== Cd36 – Platelet glycoprotein 4, Mus musculus [Q08857] ==

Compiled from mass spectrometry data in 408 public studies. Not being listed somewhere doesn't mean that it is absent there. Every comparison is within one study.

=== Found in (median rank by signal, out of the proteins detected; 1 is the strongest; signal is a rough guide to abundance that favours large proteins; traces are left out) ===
  gonadal white adipocytes | no. 8 of 7600 (1 study)
  gonadal adipose tissue | no. 19 of 6400 (1 study)
  gonadal white adipose tissue | no. 9 of 1000 (1 study)
  subcutaneous adipose tissue | no. 24 of 6200 (2 studies, 14 to 34)
  subcutaneous white adipose tissue | no. 24 of 6100 (3 studies, 23 to 37)
  visceral adipose tissue | no. 32 of 6300 (2 studies, 16 to 48)
  adipose tissue | no. 41 of 6500 (1 study)
  epididymal white adipose tissue | no. 62 of 4800 (5 studies, 13 to 1700)
  liver endothelial cells | no. 87 of 4100 (1 study)
  heart endothelial cells | no. 40 of 820 (1 study)
  back skin dermis | no. 62 of 1900 (1 study)
  brown adipose tissue | no. 89 of 3800 (12 studies, middle half 76 to 140)
  lung | no. 130 of 5000 (22 studies, middle half 79 to 290)
  skeletal muscle endothelial cells | no. 57 of 810 (1 study)
  heart infarct border zone | no. 110 of 2900 (1 study)
  left atrium | no. 160 of 5300 (2 studies, 100 to 230)
  right atrium | no. 190 of 5500 (2 studies, 120 to 260)
  diaphragm | no. 230 of 6100 (1 study)
  lung endothelial cells | no. 89 of 900 (1 study)
  left ventricle | no. 210 of 4700 (6 studies, 140 to 550)
  right ventricle | no. 220 of 4800 (4 studies, 140 to 290)
  bone marrow-derived macrophages (Mus musculus with Mycobacterium avium) | no. 150 of 2100 (1 study)
  heart left ventricle | no. 170 of 2500 (8 studies, middle half 150 to 270)
  heart | no. 200 of 3400 (38 studies, middle half 170 to 250)
  mammary xenograft tumor (Homo sapiens with Mus musculus) | no. 320 of 8100 (1 study)
  muscle-tendon junction | no. 220 of 3400 (1 study)
  lung neutrophils | no. 250 of 3800 (1 study)
  macrophages | no. 360 of 5500 (2 studies, 130 to 600)
  preosteoclasts | no. 420 of 5600 (1 study)
  skeletal muscle fibers | no. 220 of 1500 (3 studies, 140 to 690)
  N9 microglia | no. 460 of 6300 (1 study)
  thoracic aorta | no. 520 of 7900 (1 study)
  soleus muscle | no. 310 of 2700 (9 studies, middle half 260 to 320)
  muscle | no. 350 of 3500 (2 studies, 300 to 400)
  ear dermis | no. 260 of 2000 (1 study)
  bone marrow-derived macrophages | no. 360 of 3600 (13 studies, middle half 150 to 710)
  cardiomyocytes | no. 250 of 1600 (4 studies, 100 to 490)
  superior mesenteric artery | no. 330 of 2400 (1 study)
  cultured microglia | no. 600 of 7000 (1 study)
  liver-recruited macrophages | no. 490 of 4600 (1 study)
  kidney glomerulus | no. 700 of 8800 (1 study)
  tendon | no. 450 of 3600 (1 study)
  Hoxb8-derived macrophages | no. 550 of 5100 (2 studies, 440 to 660)
  skeletal muscle | no. 440 of 3200 (17 studies, middle half 310 to 510)
  peritoneal macrophages | no. 650 of 6800 (1 study)
  spleen | no. 670 of 6600 (11 studies, middle half 570 to 970)
  quadriceps muscle | no. 470 of 3100 (3 studies, 250 to 680)
  ileum | no. 340 of 1600 (1 study)
  kidney tubules | no. 670 of 6100 (2 studies, 630 to 710)
  extensor digitorum longus muscle | no. 520 of 3400 (2 studies, 510 to 520)
  skin | no. 460 of 2700 (3 studies, 290 to 1400)
  liver sinusoidal endothelial cells | no. 770 of 6500 (1 study)
  glomerular endothelial cells | no. 620 of 4000 (1 study)
  alveolar macrophages | no. 630 of 4000 (1 study)
  tibialis anterior muscle | no. 440 of 1900 (4 studies, 320 to 580)
  jejunum | no. 750 of 5400 (3 studies, 610 to 1800)
  back skin | no. 650 of 3600 (1 study)
  gastrocnemius muscle | no. 530 of 2300 (8 studies, middle half 310 to 590)
  sciatic nerve | no. 940 of 6700 (4 studies, 640 to 1800)
  aorta | no. 600 of 2800 (6 studies, 420 to 1500)
  thymus | no. 1000 of 7900 (2 studies, 890 to 1200)
  pulmonary artery smooth muscle cells | no. 550 of 2200 (1 study)
  aortic root | no. 600 of 2400 (1 study)
  bone marrow-derived dendritic cells | no. 660 of 2900 (2 studies, 530 to 780)
  bone marrow-derived dendritic cells (Mus musculus with Murine coronavirus) | no. 630 of 2600 (1 study)
  intestine | no. 1000 of 6000 (4 studies, 470 to 2900)
  bronchoalveolar lavage fluid | no. 430 of 1100 (3 studies, 180 to 610)
  triceps brachii muscle | no. 600 of 2000 (1 study)
  splenic red pulp macrophages | no. 1200 of 6400 (1 study)
  BV-2 cells | no. 1300 of 8100 (1 study)
  stomach | no. 1300 of 7700 (3 studies, 950 to 1500)
  feces (microbial community with Mus musculus) | no. 420 of 750 (1 study)
  monocytic MDSCs | no. 670 of 1900 (1 study)
  feces | no. 500 of 990 (1 study)
  lung tumor | no. 1100 of 5000 (2 studies, 420 to 1800)
  trachea | no. 580 of 1300 (1 study)
  kidney | no. 1100 of 4600 (25 studies, middle half 830 to 1400)
  reticulocytes | no. 750 of 2000 (1 study)
  MutuDC cells | no. 1400 of 6400 (1 study)
  flexor digitorum brevis muscle | no. 720 of 1700 (1 study)
  alveolar type 2 cells | no. 1100 of 3700 (1 study)
  rectus femoris muscle | no. 930 of 2700 (1 study)
  submandibular gland | no. 1100 of 3900 (1 study)
  type II pneumocytes | no. 770 of 1600 (1 study)
  peritoneal exudate cells | no. 1300 of 4700 (1 study)
  cardiac outflow tract | no. 1500 of 6200 (1 study)
  bone marrow | no. 1400 of 4400 (4 studies, 1200 to 1900)
  kidney cortex | no. 860 of 1700 (1 study)
  neuroblastoma tumor | no. 1900 of 8200 (2 studies, 1500 to 2400)
  pelvis | no. 1700 of 6100 (1 study)
  pancreas | no. 1800 of 7000 (3 studies, 1800 to 2200)
  oocytes | no. 1400 of 3600 (2 studies, 1200 to 1500)
  RAW264.7 cells | no. 1500 of 4500 (2 studies, 940 to 2100)
  forepaw | no. 1300 of 3500 (1 study)
  small intestine | no. 1700 of 6000 (2 studies, 1500 to 2000)
  femur | no. 1800 of 6200 (1 study)
  kidney (Mus musculus with Mouse kidney parvovirus) | no. 1100 of 2100 (1 study)
  forearm bone | no. 1900 of 6400 (1 study)
  marginal zone B cells | no. 1600 of 4900 (1 study)
  prostate | no. 1300 of 3100 (2 studies, 570 to 2000)
  splenic marginal zone B cells | no. 1600 of 4900 (1 study)
  lymph node fibroblastic reticular cells | no. 1200 of 2800 (1 study)
  full-grown oocytes | no. 1500 of 3800 (2 studies, 1200 to 1700)
  liver | no. 1700 of 5100 (76 studies, middle half 1300 to 2200)
  immortalized bone marrow-derived macrophages | no. 1600 of 4400 (5 studies, 620 to 1900)
  synovial fluid cells | no. 1400 of 3100 (1 study)
  cecum | no. 1600 of 4200 (1 study)
  hepatocytes | no. 2000 of 6600 (3 studies, 1100 to 4900)
  dorsal root ganglion macrophages | no. 1100 of 1900 (1 study)
  mini-oocytes | no. 1900 of 6000 (1 study)
  paw skin | no. 2100 of 6900 (2 studies, 1800 to 2400)
  saliva | no. 1400 of 2700 (1 study)
  sublingual gland | no. 1700 of 3900 (1 study)
  glomerulus | no. 2000 of 5100 (4 studies, 920 to 3200)
  large intestine | no. 2400 of 7300 (1 study)
  colon | no. 2400 of 6100 (6 studies, 1100 to 3500)
  gastric epithelial cells | no. 2000 of 4400 (1 study)
  urine | no. 1400 of 2000 (1 study)
  muscle stem cells | no. 2400 of 5900 (2 studies, 320 to 4400)
  3T3-L1 adipocytes | no. 1700 of 3000 (1 study)
  fetal liver HSPCs | no. 1900 of 3800 (1 study)
  microglia | no. 2300 of 5100 (4 studies, 94 to 6200)
  RAW264.7 cells (Mus musculus with Streptococcus suis) | no. 1700 of 2800 (1 study)
  ovary | no. 2700 of 6900 (2 studies, 2500 to 2900)
  blood myeloid cells | no. 2600 of 6000 (1 study)
  testis | no. 2500 of 5200 (5 studies, 1600 to 3900)
  cortical astrocytes | no. 3000 of 6500 (1 study)
  primary hepatocytes | no. 2700 of 4900 (2 studies, 1900 to 3400)
  spleen B cells | no. 2900 of 5900 (2 studies, 2600 to 3200)
  pancreatic islets | no. 3700 of 8400 (3 studies, 3600 to 5700)
  MII oocytes | no. 2900 of 5200 (2 studies, 2500 to 3400)
  late 2-cell embryo | no. 3000 of 5200 (2 studies, 2800 to 3300)
  spinal cord neural stem cells | no. 3200 of 5400 (1 study)
  colon (Mus musculus with Citrobacter rodentium) | no. 3000 of 4700 (1 study)
  calvaria | no. 3000 of 4600 (1 study)
  peritoneal mast cells | no. 3100 of 4700 (1 study)
  dorsal root ganglion | no. 4100 of 7500 (2 studies, 2000 to 6200)
  B cells | no. 4100 of 7500 (1 study)
  glomeruli | no. 4800 of 9700 (1 study)
  immortalized macrophages | no. 3400 of 4900 (1 study)
  hypothalamus | no. 4100 of 6600 (2 studies, 4000 to 4100)
  CD8+ T cells | no. 4800 of 7700 (1 study)
  IMG microglial cells | no. 4800 of 7700 (2 studies)
  spinal cord macrophages | no. 5200 of 8400 (1 study)
  somites | no. 5400 of 7800 (1 study)
  embryonic fibroblasts | no. 5900 of 8800 (1 study)

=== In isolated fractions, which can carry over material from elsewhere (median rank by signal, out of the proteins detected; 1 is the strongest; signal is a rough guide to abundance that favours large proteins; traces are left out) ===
  adipocytes, extracellular vesicles | no. 10 of 1800 (1 study)
  gonadal white adipocytes, culture medium | no. 49 of 6900 (1 study)
  lung, integral membranes | no. 35 of 2200 (1 study)
  lung, extracellular vesicles | no. 41 of 2600 (1 study)
  COPI vesicles | no. 22 of 560 (1 study)
  brown adipocytes, mitochondria | no. 74 of 3200 (1 study)
  lung, insoluble fraction | no. 62 of 2000 (1 study)
  splenic dendritic cells, plasma membrane | no. 67 of 1400 (1 study)
  heart, membranes | no. 140 of 3800 (2 studies, 120 to 170)
  lung, soluble fraction | no. 110 of 1900 (1 study)
  spleen, integral membranes | no. 130 of 2200 (1 study)
  RAW264.7 cells, exosomes | no. 84 of 790 (1 study)
  bronchoalveolar lavage fluid, extracellular vesicles | no. 46 of 220 (1 study)
  heart, integral membranes | no. 100 of 1100 (1 study)
  brown adipose tissue, mitochondria | no. 110 of 1200 (5 studies, 66 to 380)
  RAW264.7 cells, phagosomes | no. 170 of 2800 (1 study)
  lung, nuclear extract | no. 300 of 7400 (1 study)
  blood serum, extracellular vesicles (Mus musculus with Leishmania infantum) | no. 61 of 280 (1 study)
  bone marrow-derived macrophages, phagosomes | no. 170 of 2100 (1 study)
  heart, mitochondria | no. 160 of 1300 (8 studies, middle half 130 to 190)
  MH-S cells, extracellular vesicles | no. 310 of 4300 (1 study)
  heart left ventricle, soluble fraction | no. 350 of 3800 (1 study)
  blood plasma, extracellular vesicles | no. 150 of 670 (1 study)
  skeletal muscle, integral membranes | no. 190 of 1100 (1 study)
  skeletal muscle, soluble fraction | no. 440 of 3100 (1 study)
  gastrocnemius muscle, soluble fraction | no. 520 of 4300 (1 study)
  intestine, integral membranes | no. 390 of 1900 (1 study)
  kidney, integral membranes | no. 370 of 1700 (1 study)
  urinary bladder, integral membranes | no. 430 of 1800 (1 study)
  bone marrow, membranes | no. 1000 of 8500 (1 study)
  mesothelial cells, membranes | no. 1000 of 6000 (1 study)
  liver, membranes | no. 860 of 3500 (1 study)
  heart, decellularized extracellular matrix | no. 770 of 2600 (1 study)
  mesothelial cells, cytosol | no. 1100 of 4200 (1 study)

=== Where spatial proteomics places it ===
  plasma membrane | liver

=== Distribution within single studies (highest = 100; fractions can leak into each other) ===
  glomerular endothelial cells 100, mesangial cells 3, podocytes 2
  lung 100, heart 89, skeletal muscle 55, spleen 34, down to cerebellum 28
  kidney 100, liver 31, brain 11
  lung 100, kidney 1, spleen 1
  cultured microglia 100, BV-2 cells 28, microglia 1
  kidney 100, liver 26, brain 9
  gonadal adipose tissue 100, subcutaneous white adipose tissue 94, lung 44, heart 33, down to liver 1
  sciatic nerve 100, paw skin 17, dorsal root ganglion 4

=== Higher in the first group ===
  splenic follicular B cells from mice, sorted and activated in culture with anti-IgM and IL-4 for 24 h; Myc knockout vs control: 1.6× (n=3)
  aorta segments of adult male Ldlr-/- mice; angiotensin II infusion vs saline: 1.6× (n=48)
  splenic CD23+ B cells from mice, purified and stimulated in vitro; TLR9 ligand added vs none, in wild-type B cells stimulated with anti-IgM and anti-CD40: 3.3× (n=4)
  splenic CD23+ B cells from mice, purified and stimulated in vitro; TLR9 ligand added vs none, in Rock1 knockout B cells stimulated with anti-IgM and anti-CD40: 3.1× (n=4)
  B cells purified from lymph nodes of adult C57BL/6 mice; anti-CD40 (40 h) vs naive: 6.1× (n=3)
  B cells purified from lymph nodes of adult C57BL/6 mice; anti-IgM (40 h) vs naive: 2.8× (n=3)
  B cells purified from lymph nodes of adult C57BL/6 mice; anti-IgM + anti-CD40 (40 h) vs naive: 3.9× (n=3)
  biceps femoris muscle of young mice; voluntary wheel running vs sedentary, female mice at ZT16: 2.2× (n=3)
  membrane fraction of bone marrow cells from INR leukemic mice co-cultured with bone marrow endothelial cells; Compound 27 Elovl1 inhibitor (7 days) vs vehicle: 13× (n=3)
  cultured early preimplantation embryos of mice; cycloheximide (12 h) vs untreated (12 h): 3.4× (n=2)
  gastrocnemius muscle of young mice; voluntary wheel running vs sedentary, male mice at ZT4: 1.6× (n=3)
  immortalized adult-derived mouse microglial (IMG) cells; interleukin-4 (24 h) vs untreated, in Kdm5b knockout cells: 2.2× (n=3)
  inguinal white adipose tissue of adult male C57BL/6J mice; high-fat diet-induced obesity vs chow-fed control: 1.7× (n=5)
  mini-gut organoids grown from mouse Lgr5+ intestinal stem cells in Matrigel; differentiated enterocyte-like state (Wnt inhibition with IWP-2) vs crypt-like state (Wnt stimulation with CHIR99021): quantified only in differentiated (n=3)
  mini-gut organoids grown in Matrigel from mouse Lgr5+ intestinal stem cells; differentiated (Wnt inhibition, IWP-2) vs crypt-like (Wnt stimulation, CHIR99021): quantified only in Differentiated (n=3)
  J774.2 mouse macrophage cells; Mycobacterium tuberculosis infection (MOI 5, 24 h) vs uninfected: 1.6× (n=3)
  kidney of C57BL/6J mice; 4 weeks vs 1 week of age: 4× (n=10)
  mitochondria isolated from liver of adult C3H/HeJ mice; DEN-induced tumor vs nontumor tissue of DEN-treated mice: 2.1× (n=9)
  liver of mice; CDAHFD vs regular chow: 2.3× (n=6)
  liver of male C57BL/6 mice; CCl4 vs olive oil control: 1.6× (n=3)
  liver tissue of adult male C57BL/6N mice on a chow diet; IMT vs vehicle, both on a chow diet: 1.5× (n=3)
  liver tissue of adult male C57BL/6N mice on a high-fat diet vs liver tissue of adult male C57BL/6N mice on a chow diet; high-fat diet vs chow diet, both vehicle-treated: 2.4× (n=3)
  liver of adult male C57BL/6J mice; high-fat diet vs normal chow diet: 1.8× (n=2)
  livers of adult female mice after 24 h fasting; hepatocyte Tsc1 knockout vs wild type: 1.3× (n=4)
  liver of mice; advanced NASH (fibrotic) vs normal: 1.8× (n=8)
  liver of adult male B6129SF1/J mice; Western diet with sugar water vs low-fat control diet: 7.8× (n=10)
  peptidisc membrane protein library from liver of mice; high-fat diet with ethanol in drinking water vs untreated: 4× (n=3)
  liver of Ldlr-deficient mice; high-fat diet vs regular chow diet, 6 months: 2.6× (n=6)
  liver of mice; liver-specific Lonp1 knockout vs wild type: 1.5× (n=3)
  liver of mice; old (19-21 months) vs young adult (3-4 months): 2.1× (n=5)
  cytoplasmic fraction of livers from 3-month-old C57BL/6 mice; hepatocyte-specific Atg7 knockout vs control: 2.5×
  cytoplasmic fraction of livers from 3-month-old C57BL/6 mice; hepatocyte Atg7 knockout with p62 S351A vs control: 2.5×
  liver of adult male mice; fast food-mimicking diet vs low-fat diet, both at 22 °C for 24 weeks: 1.7× (n=6)
  liver of mice; high-fat diet vs low-fat diet: 1.7× (n=5)
  MutuDC dendritic cell line from mouse; bafilomycin A1 vs mock: 1.5× (n=3)
  pancreatic islets of female mice; beta-cell Vps41 knockout vs floxed control: 3.8× (n=3)
  quadriceps muscle of young mice; voluntary wheel running vs sedentary, female mice at ZT16: 1.6× (n=3)
  mouse RAW264.7 macrophage cell line; IFN-γ and LPS (24 h) vs untreated: 2.9× (n=3, technical repeats)
  mouse RAW264.7 macrophage cell line; IL-4 (48 h) vs untreated: 3.5× (n=3, technical repeats)
  phagosomes isolated from RAW264.7 mouse macrophages; IFN-γ activation vs resting: 14× (n=3)
  microvesicles isolated from culture medium of mouse RAW 264.7 macrophages; Mycobacterium abscessus infection vs uninfected: 1.6× (n=3)
  sciatic nerve of C57BL/6J mice; 14-week-old vs 4-week-old females: 1.6× (n=3)
  small intestinal crypts of young mice; dietary restriction vs ad libitum feeding: 2.2× (n=4)
  testis of 11-month-old male mice; human aromatase overexpression (AROM+) vs wild type: 2.1× (n=3)
  testes of adult mice; Mov10l1 conditional knockout vs littermate control: 1.5× (n=5)
  triceps muscle of mice; exercise training vs sedentary: 1.6× (n=5)

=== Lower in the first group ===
  3T3-L1 adipocytes differentiated in culture; Lactobacillus reuteri lysate vs untreated, day 2 of differentiation: 2.1× (n=4)
  3T3-L1 adipocytes differentiated in culture; Lactobacillus reuteri lysate vs untreated, day 8 of differentiation: 2.3× (n=4)
  primary B cells from mouse lymph nodes; activated vs naive: 3.1× (n=3)
  B cells purified from lymph nodes of adult C57BL/6 mice; anti-CD40 + IL-4 (40 h) vs naive: 3.2× (n=3)
  B cells purified from lymph nodes of adult C57BL/6 mice; anti-IgM + IL-4 (40 h) vs naive: quantified only in naive (n=3)
  blastocysts from C57BL/6J female x PWK/PhJ male mice, cultured in vitro from 8-cell embryos vs full-grown oocytes of C57BL/6J female mice; blastocyst vs full-grown oocyte: quantified only in Full-grown oocyte (n=2)
  bone marrow-derived macrophages from mice; LPS (48 h) vs untreated, wild type: 1.9× (n=3)
  conditioned medium (secretome) of cultured wild-type mouse bone marrow-derived macrophages; M1 polarisation vs M0, wild-type macrophages: 2.1× (n=4)
  bone marrow-derived macrophages differentiated in vitro with M-CSF from C57BL/6J mice; LPS (10 ng/ml, 24 h) vs untreated: 3.2× (n=4)
  bone marrow-derived macrophages from C57BL/6 mice differentiated in culture with M-CSF; LPS and IFN-gamma (M1-like) vs IL-4 (M2-like) polarisation: 3.2× (n=3)
  bone marrow-derived macrophages from C57BL/6 mice differentiated in culture with M-CSF; PGN4.9 nanoadjuvant vs no nanoadjuvant, in IL-4-polarised macrophages: 2.3× (n=3)
  epididymal visceral white adipose tissue of mice; 8 weeks high-fat diet vs 8 weeks regular chow: 2.1× (n=5)
  epididymal visceral white adipose tissue of mice; 4 weeks high-fat diet then 4 weeks chow vs 8 weeks regular chow: 2.4× (n=5)
  medium conditioned for 24 h by gonadal white adipose tissue adipocytes from high-fat-diet-fed mice; medium from Atg7 knockout adipocytes vs medium from wild type adipocytes, both on high-fat diet: 1.8× (n=4)
  Percoll-purified mitochondria from hearts of mice; Polrmt knockout vs control: 2.1× (n=9)
  Hoxb8-immortalized myeloid progenitors from C57BL/6 mice differentiated into macrophages in culture; CCDC134 knockout vs control sgRen: 2.5× (n=4)
  immortalized adult-derived mouse microglial (IMG) cells; Kdm5b knockout pool vs wild type: 2× (n=3)
  immortalized adult-derived mouse microglial (IMG) cells; Kdm5b knockout pool vs wild type, both with interleukin-4 for 24 h: 1.8× (n=3)
  kidney lysosomal fractions of mice; AEP knockout vs wild type: 4× (n=3)
  kidney of adult mice; unilateral ureteral obstruction vs sham operation: 6.4× (n=5)
  Lin-negative leukemia stem cells sorted from spleens of leukemic mice; Slc6a6 (TauT) knockout vs wild type: 2.2× (n=5)
  liver of mice; HPRT1 DsiRNA lipid nanoparticles vs no lipid nanoparticles, wild type: 1.7× (n=3)
  liver of mice; HPRT1 DsiRNA lipid nanoparticles vs no lipid nanoparticles, LDLR knockout: 1.7× (n=3)
  lung tissue of mice; bleomycin vs saline, in Vcan heterozygous mice: 1.7× (n=3)
  lung of adult C57BL/6J mice; bleomycin (21 days) vs PBS, in wild type: 1.5× (n=3)
  mouse macrophages in culture; Neisseria OMVs (50 µg/mL, 24 h) vs PBS: 1.8× (n=3)
  extracellular vesicles from mouse macrophage cultures; Ba-EVs (periodontitis model) vs control EVs: 3.9× (n=3)
  allograft tumors of mouse melanoma cells grown in C57BL/6 mice; Ndufs4 knockout vs non-targeting control: 1.4× (n=4)
  oocyte-like cells (mini-oocytes) induced in culture from mouse embryonic stem cells vs fully grown oocytes collected from ovaries of mice; 4F mini-oocytes (day 21) vs in vivo fully grown oocytes: 2× (n=3)
  oocyte-like cells (mini-oocytes) induced in culture from mouse embryonic stem cells vs fully grown oocytes collected from ovaries of mice; 8F mini-oocytes (day 21) vs in vivo fully grown oocytes: 4.2× (n=3)
  purified monocytic myeloid-derived suppressor cells differentiated ex vivo from bone marrow of C57BL/6 mice vs ex vivo differentiated bone marrow-derived myeloid cells of C57BL/6 mice cultured in B16F0-MCSF conditioned medium; monocytic MDSC vs TAM: 6.6× (n=3)
  paw skin (dermis and epidermis) of C57BL/6J mice; 14-week-old vs 4-week-old females: 1.6× (n=4)
  primary hepatocytes isolated from liver of adult male C57BL/6NTac mice and 2D-cultured vs liver of adult male C57BL/6NTac mice; 24 h 2D culture of primary hepatocytes vs whole liver: 2.4× (n=8)
  sorted blood reticulocytes of mice; Ube2h conditional knockout (Vav1-Cre) vs wild type: 1.6× (n=3)
  sorted blood reticulocytes of mice; Maea conditional knockout (Vav1-Cre) vs wild type: 3.4× (n=2)
  right ventricle of mice; Pkp2 conditional knockout vs control: 1.3× (n=5)
  back skin of adult mice; imiquimod with vehicle gel vs vehicle gel only: 1.6× (n=6)
  superior mesenteric artery of 14-week-old mice; smooth muscle-specific LRP1 knockout vs wild type: 3.8× (n=4)
  visceral white adipose tissue of adult male C57BL/6 mice; high-fat diet vs control diet: 1.8× (n=6)
  visceral white adipose tissue of adult male C57BL/6 mice; high-fat diet in low responders vs control diet: 1.7× (n=6)

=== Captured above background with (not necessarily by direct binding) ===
  anti-Caveolin1 pull-downs from mouse cardiomyocyte cell culture vs anti-IgG pull-downs from mouse cardiomyocyte cell culture; Caveolin1 pull-down vs IgG control: 3.9× (n=6)
  anti-Caveolin3 pull-downs from mouse cardiomyocyte cell culture vs anti-IgG pull-downs from mouse cardiomyocyte cell culture; Caveolin3 pull-down vs IgG control: 5.5× (n=6)
  acyl-biotin exchange pull-downs from immortalized mouse bone marrow-derived macrophages; hydroxylamine-treated vs no-hydroxylamine control, untreated cells: 17× (n=3)
  acyl-biotin exchange pull-downs from immortalized mouse bone marrow-derived macrophages; hydroxylamine-treated vs no-hydroxylamine control, LPS-stimulated cells: 21× (n=3)

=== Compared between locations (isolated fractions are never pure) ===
  Mus musculus; kidney vs brain: 9.1× higher (n=2)
  Mus musculus; kidney vs brain: 11× higher (n=2)
  Mus musculus nuclear extract; kidney vs liver, ZT4: 2.8× higher (n=3)
  Mus musculus nuclear extract; kidney vs liver, ZT7: 3.2× higher (n=3)
  hepatocytes sorted by CD73 and E-cadherin from mouse liver; lobule layer 8 vs lobule layer 1: quantified only in Layer 1 (n=5)
  Mus musculus; liver vs brain: 2.9× higher (n=2)
  Mus musculus; liver vs brain: 3× higher (n=2)
  Mus musculus; lung vs kidney: 340× higher (n=3)
  Mus musculus membranes; lung vs liver: 130× higher (n=3)
  Mus musculus nuclear extract; lung vs liver, ZT7: 55× higher (n=3)
  Mus musculus nuclear extract; lung vs liver, ZT10: 32× higher (n=3)
  Mus musculus; mesangial cells vs endothelial cells: 31× lower (n=5)
  Mus musculus; sorted mast cells vs total peritoneal exudate cells: 3.7× lower (n=6)
  Mus musculus; pDC vs cDC1: 3.6× lower (n=4)
  Mus musculus; podocytes vs endothelial cells: 58× lower (n=5)
  myosin-heavy-chain-immunolabeled, laser-microdissected skeletal muscle fibers from soleus and tibialis anterior of wild-type mice; type IIb vs type I fibers: 1.8× lower (n=15)
  myosin-heavy-chain-immunolabeled, laser-microdissected skeletal muscle fibers from soleus and tibialis anterior of wild-type mice; type IIx vs type IIb fibers: 1.7× higher (n=13)